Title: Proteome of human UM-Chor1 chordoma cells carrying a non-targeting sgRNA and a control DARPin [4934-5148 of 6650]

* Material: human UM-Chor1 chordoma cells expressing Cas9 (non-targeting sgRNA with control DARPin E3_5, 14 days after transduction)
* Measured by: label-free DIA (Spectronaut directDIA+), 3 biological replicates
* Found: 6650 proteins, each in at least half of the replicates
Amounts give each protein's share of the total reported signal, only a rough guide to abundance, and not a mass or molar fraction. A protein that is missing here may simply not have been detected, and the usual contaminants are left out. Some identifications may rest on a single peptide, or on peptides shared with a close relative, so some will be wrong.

4934. ATP5IF1 [Q9UII2] | 7.6 ppm
4935. FCSK [Q8N0W3] | 7.6 ppm
4936. CARNMT1 [Q8N4J0] | 7.6 ppm
4937. CCNY [Q8ND76] | 7.6 ppm
4938. BPTF [Q12830] | 7.6 ppm
4939. PRMT6 [Q96LA8] | 7.6 ppm
4940. SGTB [Q96EQ0] | 7.6 ppm
4941. TBC1D2 [Q9BYX2] | 7.6 ppm
4942. MSRB2 [Q9Y3D2] | 7.6 ppm
4943. ST3GAL4 [Q11206] | 7.6 ppm
4944. GLE1 [Q53GS7] | 7.6 ppm
4945. DNASE2 [O00115] | 7.6 ppm
4946. RILP [Q96NA2] | 7.6 ppm
4947. SRGAP2 [O75044] | 7.6 ppm
4948. MACROH2A1 [O75367] | 7.6 ppm
4949. ELOA [Q14241] | 7.6 ppm
4950. DUS2 [Q9NX74] | 7.6 ppm
4951. GOLM1 [Q8NBJ4] | 7.5 ppm
4952. CERS5 [Q8N5B7] | 7.5 ppm
4953. SPTLC2 [O15270] | 7.5 ppm
4954. AP4B1 [Q9Y6B7] | 7.5 ppm
4955. SDCBP2 [Q9H190] | 7.5 ppm
4956. SLC9A8 [Q9Y2E8] | 7.5 ppm
4957. BCKDHB [P21953] | 7.5 ppm
4958. PRSS23 [O95084] | 7.5 ppm
4959. ARRDC3 [Q96B67] | 7.5 ppm
4960. IL19 [Q9UHD0] | 7.5 ppm
4961. STARD10 [Q9Y365] | 7.5 ppm
4962. KCTD10 [Q9H3F6] | 7.5 ppm
4963. GTF2A2 [P52657] | 7.5 ppm
4964. WDR89 [Q96FK6] | 7.5 ppm
4965. CHURC1 [Q8WUH1] | 7.5 ppm
4966. LSM5 [Q9Y4Y9] | 7.5 ppm
4967. RPS6KB2 [Q9UBS0] | 7.5 ppm
4968. VPS8 [Q8N3P4] | 7.5 ppm
4969. PHRF1 [Q9P1Y6] | 7.5 ppm
4970. PDRG1 [Q9NUG6] | 7.4 ppm
4971. ZDHHC5 [Q9C0B5] | 7.4 ppm
4972. HMGA2 [P52926] | 7.4 ppm
4973. WRAP53 [Q9BUR4] | 7.4 ppm
4974. RAB28 [P51157] | 7.4 ppm
4975. DHX58 [Q96C10] | 7.4 ppm
4976. MRGPRX3 [Q96LB0] | 7.4 ppm
4977. ZC3H6 [P61129] | 7.4 ppm
4978. NCAPG2 [Q86XI2] | 7.4 ppm
4979. TRAPPC6B [Q86SZ2] | 7.4 ppm
4980. CRYBG1 [Q9Y4K1] | 7.4 ppm
4981. PI4KB [Q9UBF8] | 7.4 ppm
4982. LYRM4 [Q9HD34] | 7.4 ppm
4983. C3orf38 [Q5JPI3] | 7.4 ppm
4984. TTYH3 [Q9C0H2] | 7.4 ppm
4985. AP4E1 [Q9UPM8] | 7.4 ppm
4986. BCL7C [Q8WUZ0] | 7.4 ppm
4987. SMPD1 [P17405] | 7.4 ppm
4988. SASH1 [O94885] | 7.3 ppm
4989. TRAPPC14 [Q8WVR3] | 7.3 ppm
4990. PTRH1 [Q86Y79] | 7.3 ppm
4991. RANBP10 [Q6VN20] | 7.3 ppm
4992. DNLZ [Q5SXM8] | 7.3 ppm, seen in 2 of 3
4993. YPEL5 [P62699] | 7.3 ppm
4994. Q8N1Y9, Putative uncharacterized protein FLJ37218 | 7.3 ppm
4995. DPH5 [Q9H2P9] | 7.3 ppm
4996. MDP1 [Q86V88] | 7.3 ppm
4997. UCHL3 [P15374] | 7.3 ppm
4998. COX7A2L [O14548] | 7.3 ppm
4999. QRSL1 [Q9H0R6] | 7.3 ppm
5000. ZNF185 [O15231] | 7.3 ppm
5001. LMF1 [Q96S06] | 7.3 ppm
5002. STK17A [Q9UEE5] | 7.3 ppm
5003. MAN2B2 [Q9Y2E5] | 7.3 ppm
5004. DYNLL2 [Q96FJ2] | 7.2 ppm
5005. RCL1 [Q9Y2P8] | 7.2 ppm
5006. ANKRD52 [Q8NB46] | 7.2 ppm
5007. SNAP91 [O60641] | 7.2 ppm
5008. MRPL33 [O75394] | 7.2 ppm
5009. JUND [P17535] | 7.2 ppm
5010. PLD1 [Q13393] | 7.2 ppm
5011. DNAJC21 [Q5F1R6] | 7.2 ppm
5012. PLEKHM1 [Q9Y4G2] | 7.2 ppm
5013. LARP6 [Q9BRS8] | 7.2 ppm
5014. TANGO2 [Q6ICL3] | 7.2 ppm
5015. NFX1 [Q12986] | 7.2 ppm
5016. HMGN2 [P05204] | 7.2 ppm
5017. VPS37A [Q8NEZ2] | 7.1 ppm
5018. DDX10 [Q13206] | 7.1 ppm
5019. MED25 [Q71SY5] | 7.1 ppm
5020. C2orf69 [Q8N8R5] | 7.1 ppm
5021. MAPKAP1 [Q9BPZ7] | 7.1 ppm
5022. SGMS1 [Q86VZ5] | 7.1 ppm
5023. RNF113A [O15541] | 7.1 ppm
5024. PACC1 [Q9H813] | 7.1 ppm
5025. RGS3 [P49796] | 7.1 ppm
5026. TUT7 [Q5VYS8] | 7.1 ppm
5027. NDUFS8 [O00217] | 7.1 ppm
5028. VIRMA [Q69YN4] | 7.1 ppm
5029. MAGOH [P61326] | 7 ppm
5030. MAP3K7 [O43318] | 7 ppm
5031. SP100 [P23497] | 7 ppm
5032. WDR20 [Q8TBZ3] | 7 ppm
5033. CYTH2 [Q99418] | 7 ppm
5034. ZNF512B [Q96KM6] | 7 ppm
5035. PREX1 [Q8TCU6] | 7 ppm
5036. ARHGEF18 [Q6ZSZ5] | 7 ppm
5037. TMEM104 [Q8NE00] | 7 ppm
5038. PLEKHA3 [Q9HB20] | 7 ppm
5039. CSNK1E [P49674] | 7 ppm
5040. FAM177A1 [Q8N128] | 6.9 ppm
5041. TMEM87B [Q96K49] | 6.9 ppm
5042. UBE2C [O00762] | 6.9 ppm
5043. ZNF316 [A6NFI3] | 6.9 ppm
5044. ARB2A [Q8WUF8] | 6.9 ppm
5045. GRK6 [P43250] | 6.9 ppm
5046. DPH2 [Q9BQC3] | 6.9 ppm
5047. EP400 [Q96L91] | 6.9 ppm
5048. MDN1 [Q9NU22] | 6.9 ppm
5049. ARHGEF11 [O15085] | 6.9 ppm
5050. TSR3 [Q9UJK0] | 6.9 ppm
5051. SELENOF [O60613] | 6.9 ppm
5052. APBA3 [O96018] | 6.9 ppm
5053. NBEAL1 [Q6ZS30] | 6.9 ppm
5054. EIF3C [Q99613] | 6.9 ppm
5055. DBI [P07108] | 6.9 ppm
5056. PEAK1 [Q9H792] | 6.9 ppm
5057. RPS6KA4 [O75676] | 6.9 ppm
5058. WASHC2A [Q641Q2] | 6.9 ppm
5059. CCN2 [P29279] | 6.9 ppm
5060. RNASEL [Q05823] | 6.8 ppm
5061. TRAPPC12 [Q8WVT3] | 6.8 ppm
5062. GNB1L [Q9BYB4] | 6.8 ppm
5063. COX11 [Q9Y6N1] | 6.8 ppm
5064. CHAF1B [Q13112] | 6.8 ppm
5065. RPL26L1 [Q9UNX3] | 6.8 ppm
5066. FNDC3A [Q9Y2H6] | 6.8 ppm
5067. PPP1R12B [O60237] | 6.8 ppm
5068. ALKBH3 [Q96Q83] | 6.8 ppm
5069. PTPRG [P23470] | 6.8 ppm
5070. RPS6KA1 [Q15418] | 6.8 ppm
5071. WDHD1 [O75717] | 6.8 ppm
5072. SFXN4 [Q6P4A7] | 6.8 ppm
5073. MAPDA [Q6DHV7] | 6.8 ppm
5074. WTAP [Q15007] | 6.7 ppm
5075. DPH6 [Q7L8W6] | 6.7 ppm
5076. KIF16B [Q96L93] | 6.7 ppm
5077. PRKAR1B [P31321] | 6.7 ppm
5078. FHOD1 [Q9Y613] | 6.7 ppm
5079. OSBPL6 [Q9BZF3] | 6.7 ppm
5080. ZZEF1 [O43149] | 6.7 ppm
5081. FIGNL1 [Q6PIW4] | 6.7 ppm
5082. HMGN3 [Q15651] | 6.7 ppm
5083. SOX9 [P48436] | 6.7 ppm
5084. B4GAT1 [O43505] | 6.7 ppm
5085. FASTKD2 [Q9NYY8] | 6.7 ppm
5086. GFER [P55789] | 6.7 ppm
5087. SH3D19 [Q5HYK7] | 6.7 ppm
5088. FAM118B [Q9BPY3] | 6.7 ppm
5089. TAF6L [Q9Y6J9] | 6.7 ppm
5090. UBQLN1 [Q9UMX0] | 6.7 ppm
5091. DCAF6 [Q58WW2] | 6.6 ppm
5092. FSTL1 [Q12841] | 6.6 ppm
5093. RPP14 [O95059] | 6.6 ppm
5094. CLASP2 [O75122] | 6.6 ppm
5095. PARN [O95453] | 6.6 ppm
5096. APBB1 [O00213] | 6.6 ppm
5097. COX15 [Q7KZN9] | 6.6 ppm
5098. SCML2 [Q9UQR0] | 6.6 ppm
5099. ZC3H13 [Q5T200] | 6.6 ppm
5100. APOBEC3B [Q9UH17] | 6.6 ppm
5101. TTC4 [O95801] | 6.6 ppm
5102. PPHLN1 [Q8NEY8] | 6.6 ppm
5103. MAPK12 [P53778] | 6.5 ppm
5104. APH1A [Q96BI3] | 6.5 ppm
5105. ARMH3 [Q5T2E6] | 6.5 ppm
5106. CLTCL1 [P53675] | 6.5 ppm
5107. NFXL1 [Q6ZNB6] | 6.5 ppm
5108. PCF11 [O94913] | 6.5 ppm
5109. SEC14L1 [Q92503] | 6.5 ppm
5110. GATB [O75879] | 6.5 ppm
5111. UTP23 [Q9BRU9] | 6.5 ppm
5112. BACC1 [Q8IXM2] | 6.5 ppm
5113. MRPL30 [Q8TCC3] | 6.5 ppm
5114. LIMD1 [Q9UGP4] | 6.5 ppm
5115. WDR47 [O94967] | 6.5 ppm
5116. CDAN1 [Q8IWY9] | 6.5 ppm
5117. MCUR1 [Q96AQ8] | 6.4 ppm
5118. TRAPPC13 [A5PLN9] | 6.4 ppm
5119. MBOAT2 [Q6ZWT7] | 6.4 ppm
5120. PPP1R15A [O75807] | 6.4 ppm
5121. SEPTIN3 [Q9UH03] | 6.4 ppm
5122. PAXBP1 [Q9Y5B6] | 6.4 ppm
5123. MFSD12 [Q6NUT3] | 6.4 ppm
5124. SLC35A1 [P78382] | 6.4 ppm
5125. RRP36 [Q96EU6] | 6.4 ppm
5126. RPL37 [P61927] | 6.4 ppm
5127. MAN2A2 [P49641] | 6.4 ppm
5128. KIF3C [O14782] | 6.4 ppm
5129. CCDC88A [Q3V6T2] | 6.4 ppm
5130. GID4 [Q8IVV7] | 6.4 ppm
5131. PLA2G7 [Q13093] | 6.3 ppm
5132. ANGPTL2 [Q9UKU9] | 6.3 ppm
5133. INTS6 [Q9UL03] | 6.3 ppm
5134. SPC25 [Q9HBM1] | 6.3 ppm
5135. CCNYL1 [Q8N7R7] | 6.3 ppm
5136. DNMBP [Q6XZF7] | 6.3 ppm
5137. DHX40 [Q8IX18] | 6.3 ppm
5138. JPH1 [Q9HDC5] | 6.3 ppm
5139. ARHGAP12 [Q8IWW6] | 6.3 ppm
5140. GTF2E1 [P29083] | 6.3 ppm
5141. ZNF22 [P17026] | 6.3 ppm
5142. ATRX [P46100] | 6.3 ppm
5143. ABHD17A [Q96GS6] | 6.3 ppm
5144. BCAS2 [O75934] | 6.3 ppm
5145. ACSL6 [Q9UKU0] | 6.3 ppm
5146. KNTC1 [P50748] | 6.3 ppm
5147. GBA2 [Q9HCG7] | 6.3 ppm
5148. ANKH [Q9HCJ1] | 6.2 ppm